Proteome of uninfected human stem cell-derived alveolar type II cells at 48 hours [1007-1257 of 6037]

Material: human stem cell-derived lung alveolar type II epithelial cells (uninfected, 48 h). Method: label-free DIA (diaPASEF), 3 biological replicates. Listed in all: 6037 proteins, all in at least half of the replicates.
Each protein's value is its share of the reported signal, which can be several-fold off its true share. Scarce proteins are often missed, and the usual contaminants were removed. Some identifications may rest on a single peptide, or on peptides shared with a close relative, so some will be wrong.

| rank | gene name | name | abundance (ppm) |
| --- | --- | --- | --- |
| 1007 | PDHX | Pyruvate dehydrogenase protein X component, mitochondrial | 150 |
| 1008 | BCKDHA | 2-oxoisovalerate dehydrogenase subunit alpha, mitochondrial | 150 |
| 1009 | RPS24 | Small ribosomal subunit protein eS24 | 150 |
| 1010 | SSB | Lupus La protein | 150 |
| 1011 | RRS1 | Ribosome biogenesis regulatory protein homolog | 150 |
| 1012 | PTK7 | Inactive tyrosine-protein kinase 7 | 150 |
| 1013 | SH3BGRL | Adapter SH3BGRL | 150 |
| 1014 | TXNRD2 | Thioredoxin reductase 2, mitochondrial | 150 |
| 1015 | EIF3F | Eukaryotic translation initiation factor 3 subunit F | 150 |
| 1016 | IVD | Isovaleryl-CoA dehydrogenase, mitochondrial | 150 |
| 1017 | RPL7A | Large ribosomal subunit protein eL8 | 150 |
| 1018 | RACK1 | Small ribosomal subunit protein RACK1 | 150 |
| 1019 | COLGALT1 | Procollagen galactosyltransferase 1 | 150 |
| 1020 | ACLY | ATP-citrate synthase | 150 |
| 1021 | CD55 | Complement decay-accelerating factor | 150 |
| 1022 | ACIN1 | Apoptotic chromatin condensation inducer in the nucleus | 150 |
| 1023 | NOP10 | H/ACA ribonucleoprotein complex subunit 3 | 150 |
| 1024 | STX12 | Syntaxin-12 | 150 |
| 1025 | EIF4A3 | Eukaryotic initiation factor 4A-III | 150 |
| 1026 | TNKS1BP1 | 182 kDa tankyrase-1-binding protein | 150 |
| 1027 | LEMD2 | LEM domain-containing protein 2 | 150 |
| 1028 | CAPRIN1 | Caprin-1 | 150 |
| 1029 | CIRBP | Cold-inducible RNA-binding protein | 150 |
| 1030 | UBTF | Nucleolar transcription factor 1 | 150 |
| 1031 | GCDH | Glutaryl-CoA dehydrogenase, mitochondrial | 140 |
| 1032 | TOP2B | DNA topoisomerase 2-beta | 140 |
| 1033 | GPD2 | Glycerol-3-phosphate dehydrogenase, mitochondrial | 140 |
| 1034 | SCRIB | Protein scribble homolog | 140 |
| 1035 | RPL34 | Large ribosomal subunit protein eL34 | 140 |
| 1036 | ANXA13 | Annexin A13 | 140 |
| 1037 | TOLLIP | Toll-interacting protein | 140 |
| 1038 | NUDT21 | Cleavage and polyadenylation specificity factor subunit 5 | 140 |
| 1039 | PLOD3 | Multifunctional procollagen lysine hydroxylase and glycosyltransferase LH3 | 140 |
| 1040 | EIF2S1 | Eukaryotic translation initiation factor 2 subunit 1 | 140 |
| 1041 | VAPB | Vesicle-associated membrane protein-associated protein B/C | 140 |
| 1042 | FUBP3 | Far upstream element-binding protein 3 | 140 |
| 1043 | IMPA1 | Inositol monophosphatase 1 | 140 |
| 1044 | EIF3C | Eukaryotic translation initiation factor 3 subunit C | 140 |
| 1045 | SF3B1 | Splicing factor 3B subunit 1 | 140 |
| 1046 | SF1 | Splicing factor 1 | 140 |
| 1047 | ACADSB | Short/branched chain specific acyl-CoA dehydrogenase, mitochondrial | 140 |
| 1048 | HEBP2 | Heme-binding protein 2 | 140 |
| 1049 | ABHD11 | sn-1-specific diacylglycerol lipase ABHD11 | 140 |
| 1050 | PYCR1 | Pyrroline-5-carboxylate reductase 1, mitochondrial | 140 |
| 1051 | CTSA | Lysosomal protective protein | 140 |
| 1052 | CD2AP | CD2-associated protein | 140 |
| 1053 | SPCS2 | Signal peptidase complex subunit 2 | 140 |
| 1054 | TJP1 | Tight junction protein 1 | 140 |
| 1055 | TRA2B | Transformer-2 protein homolog beta | 140 |
| 1056 | CSNK2A1 | Casein kinase II subunit alpha | 140 |
| 1057 | FECH | Ferrochelatase, mitochondrial | 140 |
| 1058 | ARL8B | ADP-ribosylation factor-like protein 8B | 140 |
| 1059 | PKP3 | Plakophilin-3 | 140 |
| 1060 | DNAJA3 | DnaJ homolog subfamily A member 3, mitochondrial | 140 |
| 1061 | NDUFAF3 | NADH dehydrogenase [ubiquinone] 1 alpha subcomplex assembly factor 3 | 140 |
| 1062 | MRPL11 | Large ribosomal subunit protein uL11m | 140 |
| 1063 | THRAP3 | Thyroid hormone receptor-associated protein 3 | 140 |
| 1064 | MRPL15 | Large ribosomal subunit protein uL15m | 140 |
| 1065 | TOR1AIP1 | Torsin-1A-interacting protein 1 | 140 |
| 1066 | RAB6A | Ras-related protein Rab-6A | 140 |
| 1067 | CIB1 | Calcium and integrin-binding protein 1 | 140 |
| 1068 | SPINT2 | Kunitz-type protease inhibitor 2 | 140 |
| 1069 | BANF1 | Barrier-to-autointegration factor | 140 |
| 1070 | BAG6 | Large proline-rich protein BAG6 | 140 |
| 1071 | EGFR | Epidermal growth factor receptor | 140 |
| 1072 | CEACAM21 | Cell adhesion molecule CEACAM21 | 140 |
| 1073 | UBE2M | NEDD8-conjugating enzyme Ubc12 | 140 |
| 1074 | COL4A2 | Collagen alpha-2(IV) chain | 140 |
| 1075 | LAMA5 | Laminin subunit alpha-5 | 140 |
| 1076 | TMEM256 | Transmembrane protein 256 | 140 |
| 1077 | SYTL1 | Synaptotagmin-like protein 1 | 140 |
| 1078 | VPS35 | Vacuolar protein sorting-associated protein 35 | 140 |
| 1079 | MAPRE1 | Microtubule-associated protein RP/EB family member 1 | 140 |
| 1080 | SF3B3 | Splicing factor 3B subunit 3 | 140 |
| 1081 | PTCD3 | Small ribosomal subunit protein mS39 | 130 |
| 1082 | PPP2R2A | Serine/threonine-protein phosphatase 2A 55 kDa regulatory subunit B alpha isoform | 130 |
| 1083 | SRRM2 | Serine/arginine repetitive matrix protein 2 | 130 |
| 1084 | RPS10 | Small ribosomal subunit protein eS10 | 130 |
| 1085 | PPP6R2 | Serine/threonine-protein phosphatase 6 regulatory subunit 2 | 130 |
| 1086 | SUPT16H | FACT complex subunit SPT16 | 130 |
| 1087 | RTN4 | Reticulon-4 | 130 |
| 1088 | PSMD9 | 26S proteasome non-ATPase regulatory subunit 9 | 130 |
| 1089 | POLR2B | DNA-directed RNA polymerase II subunit RPB2 | 130 |
| 1090 | TPP1 | Tripeptidyl-peptidase 1 | 130 |
| 1091 | MYO1D | Unconventional myosin-Id | 130 |
| 1092 | PSMD6 | 26S proteasome non-ATPase regulatory subunit 6 | 130 |
| 1093 | CRK | Adapter molecule crk | 130 |
| 1094 | RUVBL1 | RuvB-like 1 | 130 |
| 1095 | SCAMP4 | Secretory carrier-associated membrane protein 4 | 130 |
| 1096 | NDUFA9 | NADH dehydrogenase [ubiquinone] 1 alpha subcomplex subunit 9, mitochondrial | 130 |
| 1097 | CLU | Clusterin | 130 |
| 1098 | TPM2 | Tropomyosin beta chain | 130 |
| 1099 | TAF15 | TATA-binding protein-associated factor 2N | 130 |
| 1100 | ACADS | Short-chain specific acyl-CoA dehydrogenase, mitochondrial | 130 |
| 1101 | MRPL53 | Large ribosomal subunit protein mL53 | 130 |
| 1102 | GOT1 | Aspartate aminotransferase, cytoplasmic | 130 |
| 1103 | SUGT1 | Protein SGT1 homolog | 130 |
| 1104 | U2AF1 | Splicing factor U2AF 35 kDa subunit | 130 |
| 1105 | UBQLN1 | Ubiquilin-1 | 130 |
| 1106 | TRMT112 | Multifunctional methyltransferase subunit TRM112-like protein | 130 |
| 1107 | P4HA2 | Prolyl 4-hydroxylase subunit alpha-2 | 130 |
| 1108 | MGAM2 | Probable maltase-glucoamylase 2 | 130 |
| 1109 | AARS1 | Alanine--tRNA ligase, cytoplasmic | 130 |
| 1110 | MRPS16 | Small ribosomal subunit protein bS16m | 130 |
| 1111 | LIMA1 | LIM domain and actin-binding protein 1 | 130 |
| 1112 | DNAH2 | Dynein axonemal heavy chain 2 | 130 |
| 1113 | RAD21 | Double-strand-break repair protein rad21 homolog | 130 |
| 1114 | AGK | Acylglycerol kinase, mitochondrial | 130 |
| 1115 | YARS1 | Tyrosine--tRNA ligase, cytoplasmic | 130 |
| 1116 | GCN1 | Stalled ribosome sensor GCN1 | 130 |
| 1117 | FUCA2 | Plasma alpha-L-fucosidase | 130 |
| 1118 | LSM3 | U6 snRNA-associated Sm-like protein LSm3 | 130 |
| 1119 | MRPS11 | Small ribosomal subunit protein uS11m | 130 |
| 1120 | AGTRAP | Type-1 angiotensin II receptor-associated protein | 130 |
| 1121 | HIBCH | 3-hydroxyisobutyryl-CoA hydrolase, mitochondrial | 130 |
| 1122 | CEP85 | Centrosomal protein of 85 kDa | 130 |
| 1123 | ARCN1 | Coatomer subunit delta | 130 |
| 1124 | NUP210 | Nuclear pore membrane glycoprotein 210 | 130 |
| 1125 | GDE1 | Glycerophosphodiester phosphodiesterase 1 | 130 |
| 1126 | TOM1 | Target of Myb1 membrane trafficking protein | 130 |
| 1127 | NAXE | NAD(P)H-hydrate epimerase | 130 |
| 1128 | DCTN2 | Dynactin subunit 2 | 130 |
| 1129 | CARS2 | Probable cysteine--tRNA ligase, mitochondrial | 130 |
| 1130 | SIAE | Sialate O-acetylesterase | 130 |
| 1131 | RMDN1 | Regulator of microtubule dynamics protein 1 | 130 |
| 1132 | AADAT | Kynurenine/alpha-aminoadipate aminotransferase, mitochondrial | 130 |
| 1133 | NCSTN | Nicastrin | 130 |
| 1134 | GNAI1 | Guanine nucleotide-binding protein G(i) subunit alpha-1 | 130 |
| 1135 | COX8A | Cytochrome c oxidase subunit 8A, mitochondrial | 130 |
| 1136 | QARS1 | Glutamine--tRNA ligase | 130 |
| 1137 | MRPS22 | Small ribosomal subunit protein mS22 | 130 |
| 1138 | PRAF2 | PRA1 family protein 2 | 130 |
| 1139 | PTRHD1 | Putative peptidyl-tRNA hydrolase PTRHD1 | 130 |
| 1140 | GCA | Grancalcin | 130 |
| 1141 | ACSS3 | Acyl-CoA synthetase short-chain family member 3, mitochondrial | 130 |
| 1142 | LMO7 | LIM domain only protein 7 | 130 |
| 1143 | PLCD1 | 1-phosphatidylinositol 4,5-bisphosphate phosphodiesterase delta-1 | 130 |
| 1144 | LSM5 | U6 snRNA-associated Sm-like protein LSm5 | 130 |
| 1145 | CLDN6 | Claudin-6 | 130 |
| 1146 | IDH3G | Isocitrate dehydrogenase [NAD] subunit gamma, mitochondrial | 130 |
| 1147 | SELENBP1 | Methanethiol oxidase | 130 |
| 1148 | ARVCF | Splicing regulator ARVCF | 130 |
| 1149 | TOR1AIP2 | Torsin-1A-interacting protein 2 | 130 |
| 1150 | CYB5R1 | NADH-cytochrome b5 reductase 1 | 130 |
| 1151 | TTLL12 | Tubulin--tyrosine ligase-like protein 12 | 130 |
| 1152 | ATP2B1 | Plasma membrane calcium-transporting ATPase 1 | 130 |
| 1153 | DNAJA2 | DnaJ homolog subfamily A member 2 | 130 |
| 1154 | RCC1 | Regulator of chromosome condensation | 130 |
| 1155 | MIF | Macrophage migration inhibitory factor | 130 |
| 1156 | NDUFS2 | NADH dehydrogenase [ubiquinone] iron-sulfur protein 2, mitochondrial | 120 |
| 1157 | NUP35 | Nucleoporin NUP35 | 120 |
| 1158 | FTSJ3 | pre-rRNA 2'-O-ribose RNA methyltransferase FTSJ3 | 120 |
| 1159 | PDXK | Pyridoxal kinase | 120 |
| 1160 | CARM1 | Histone-arginine methyltransferase CARM1 | 120 |
| 1161 | CLPP | ATP-dependent Clp protease proteolytic subunit, mitochondrial | 120 |
| 1162 | SEC22B | Vesicle-trafficking protein SEC22b | 120 |
| 1163 | DYNLRB1 | Dynein light chain roadblock-type 1 | 120 |
| 1164 | RPS13 | Small ribosomal subunit protein uS15 | 120 |
| 1165 | JPT2 | Jupiter microtubule associated homolog 2 | 120 |
| 1166 | SLC30A7 | Zinc transporter 7 | 120 |
| 1167 | PTGES2 | Prostaglandin E synthase 2 | 120 |
| 1168 | DNAJA1 | DnaJ homolog subfamily A member 1 | 120 |
| 1169 | OLA1 | Obg-like ATPase 1 | 120 |
| 1170 | SCEL | Sciellin | 120 |
| 1171 | LSR | Lipolysis-stimulated lipoprotein receptor | 120 |
| 1172 | POLR2C | DNA-directed RNA polymerase II subunit RPB3 | 120 |
| 1173 | RABGAP1L | Rab GTPase-activating protein 1-like | 120 |
| 1174 | FKBP7 | Peptidyl-prolyl cis-trans isomerase FKBP7 | 120 |
| 1175 | EIF4E | Eukaryotic translation initiation factor 4E | 120 |
| 1176 | U2AF2 | Splicing factor U2AF 65 kDa subunit | 120 |
| 1177 | GNL3 | Guanine nucleotide-binding protein-like 3 | 120 |
| 1178 | MPST | 3-mercaptopyruvate sulfurtransferase | 120 |
| 1179 | POLR2H | DNA-directed RNA polymerases I, II, and III subunit RPABC3 | 120 |
| 1180 | NUDT5 | ADP-sugar pyrophosphatase | 120 |
| 1181 | SNRPC | U1 small nuclear ribonucleoprotein C | 120 |
| 1182 | SERPINB1 | Leukocyte elastase inhibitor | 120 |
| 1183 | MYO1B | Unconventional myosin-Ib | 120 |
| 1184 | LSM2 | U6 snRNA-associated Sm-like protein LSm2 | 120 |
| 1185 | MVK | Mevalonate kinase | 120 |
| 1186 | PGAM5 | Serine/threonine-protein phosphatase PGAM5, mitochondrial | 120 |
| 1187 | SNX1 | Sorting nexin-1 | 120 |
| 1188 | MCU | Calcium uniporter protein, mitochondrial | 120 |
| 1189 | PMM2 | Phosphomannomutase 2 | 120 |
| 1190 | NUP205 | Nuclear pore complex protein Nup205 | 120 |
| 1191 | AKR7A2 | Aflatoxin B1 aldehyde reductase member 2 | 120 |
| 1192 | BRIX1 | Ribosome biogenesis protein BRX1 homolog | 120 |
| 1193 | COPA | Coatomer subunit alpha | 120 |
| 1194 | HSD17B8 | (3R)-3-hydroxyacyl-CoA dehydrogenase | 120 |
| 1195 | FAF2 | FAS-associated factor 2 | 120 |
| 1196 | MRPS7 | Small ribosomal subunit protein uS7m | 120 |
| 1197 | YME1L1 | ATP-dependent zinc metalloprotease YME1L1 | 120 |
| 1198 | MRPS27 | Small ribosomal subunit protein mS27 | 120 |
| 1199 | ITPA | Inosine triphosphate pyrophosphatase | 120 |
| 1200 | MBNL1 | Muscleblind-like protein 1 | 120 |
| 1201 | TMEM205 | Transmembrane protein 205 | 120 |
| 1202 | UBXN1 | UBX domain-containing protein 1 | 120 |
| 1203 | RPL28 | Large ribosomal subunit protein eL28 | 120 |
| 1204 | OXCT1 | Succinyl-CoA:3-ketoacid coenzyme A transferase 1, mitochondrial | 120 |
| 1205 | EMC7 | Endoplasmic reticulum membrane protein complex subunit 7 | 120 |
| 1206 | GLOD4 | Glyoxalase domain-containing protein 4 | 120 |
| 1207 | SNAP23 | Synaptosomal-associated protein 23 | 120 |
| 1208 | DBT | Lipoamide acyltransferase component of branched-chain alpha-keto acid dehydrogenase complex, mitochondrial | 120 |
| 1209 | SEC61B | Protein transport protein Sec61 subunit beta | 120 |
| 1210 | CPNE1 | Copine-1 | 120 |
| 1211 | TPT1 | Translationally-controlled tumor protein | 120 |
| 1212 | PML | Protein PML | 120 |
| 1213 | ABHD14B | Putative protein-lysine deacylase ABHD14B | 120 |
| 1214 | CERS2 | Ceramide synthase 2 | 120 |
| 1215 | IQCA1 | Dynein regulatory complex protein 11 | 120 |
| 1216 | AARS2 | Alanine--tRNA ligase, mitochondrial | 120 |
| 1217 | LSM12 | Protein LSM12 | 120 |
| 1218 | AP2A1 | AP-2 complex subunit alpha-1 | 120 |
| 1219 | PREB | Guanine nucleotide-exchange factor SEC12 | 120 |
| 1220 | TMSB15A/TMSB15B | Thymosin beta-15A | 120 |
| 1221 | CYFIP1 | Cytoplasmic FMR1-interacting protein 1 | 120 |
| 1222 | COPB1 | Coatomer subunit beta | 120 |
| 1223 | NEDD8 | Ubiquitin-like protein NEDD8 | 120 |
| 1224 | GPR39 | G-protein coupled receptor 39 | 120 |
| 1225 | ZNF326 | DBIRD complex subunit ZNF326 | 120 |
| 1226 | CAND1 | Cullin-associated NEDD8-dissociated protein 1 | 120 |
| 1227 | SPCS3 | Signal peptidase complex subunit 3 | 120 |
| 1228 | SUMF1 | Formylglycine-generating enzyme | 120 |
| 1229 | KGD4 | Alpha-ketoglutarate dehydrogenase component 4 | 120 |
| 1230 | SMARCA4 | SWI/SNF-related matrix-associated actin-dependent regulator of chromatin subfamily A member 4 | 120 |
| 1231 | COPG1 | Coatomer subunit gamma-1 | 120 |
| 1232 | BCKDK | Branched-chain alpha-ketoacid dehydrogenase kinase | 120 |
| 1233 | FXN | Frataxin, mitochondrial | 120 |
| 1234 | GADD45GIP1 | Large ribosomal subunit protein mL64 | 120 |
| 1235 | AP1B1 | AP-1 complex subunit beta-1 | 120 |
| 1236 | GSTM2 | Glutathione S-transferase Mu 2 | 120 |
| 1237 | CPM | Carboxypeptidase M | 120 |
| 1238 | BLVRA | Biliverdin reductase A | 120 |
| 1239 | SUN1 | SUN domain-containing protein 1 | 120 |
| 1240 | LSM4 | U6 snRNA-associated Sm-like protein LSm4 | 120 |
| 1241 | TMEM258 | Dolichyl-diphosphooligosaccharide--protein glycosyltransferase subunit TMEM258 | 120 |
| 1242 | AP2B1 | AP-2 complex subunit beta | 110 |
| 1243 | G3BP1 | Ras GTPase-activating protein-binding protein 1 | 110 |
| 1244 | SEPTIN9 | Septin-9 | 110 |
| 1245 | SFXN3 | Sideroflexin-3 | 110 |
| 1246 | PC | Pyruvate carboxylase, mitochondrial | 110 |
| 1247 | UBFD1 | Ubiquitin domain-containing protein UBFD1 | 110 |
| 1248 | QPRT | Nicotinate-nucleotide pyrophosphorylase [carboxylating] | 110 |
| 1249 | PREP | Prolyl endopeptidase | 110 |
| 1250 | RANBP1 | Ran-specific GTPase-activating protein | 110 |
| 1251 | CPSF6 | Cleavage and polyadenylation specificity factor subunit 6 | 110 |
| 1252 | SCRN1 | Secernin-1 | 110 |
| 1253 | RBM14 | RNA-binding protein 14 | 110 |
| 1254 | PITRM1 | Presequence protease, mitochondrial | 110 |
| 1255 | TOP1 | DNA topoisomerase 1 | 110 |
| 1256 | RANBP2 | E3 SUMO-protein ligase RanBP2 | 110 |
| 1257 | FAM98B | Protein FAM98B | 110 |